## Large ribosomal subunit protein bL21m (mrpl21) in Danio rerio [Q05AN2]

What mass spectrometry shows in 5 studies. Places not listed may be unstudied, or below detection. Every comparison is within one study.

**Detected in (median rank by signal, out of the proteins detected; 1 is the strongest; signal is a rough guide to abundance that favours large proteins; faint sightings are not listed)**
- PAC2 cells — no. 2000 of 6400 (1 study)
- ventricle — no. 2600 of 5000 (1 study)
- embryo — no. 3200 of 7700 (1 study)
- atrium — no. 3100 of 5300 (1 study)
- larval trunk — no. 3900 of 5700 (1 study)
- larva — no. 4100 of 6000 (1 study)

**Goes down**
- day 18 (early stationary phase) vs day 7 (mid-exponential phase) [zebrafish PAC2 embryonic cell line cultured cells]: 1.8× (n=3)